## NHP2 (Ribonucloprotein) in Chlorocebus sabaeus [A0A0D9R8K9]

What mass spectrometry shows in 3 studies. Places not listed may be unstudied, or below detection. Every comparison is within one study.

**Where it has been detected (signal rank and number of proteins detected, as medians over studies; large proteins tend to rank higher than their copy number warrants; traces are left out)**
COS-7 cells [no. 1200 of 7900 (1 study)]
Vero E6 cells (Chlorocebus sabaeus with Severe acute respiratory syndrome coronavirus 2) [no. 2800 of 4300 (2 studies, 1500 to 4000)]
Vero E6 cells [no. 4100 of 6100 (1 study)]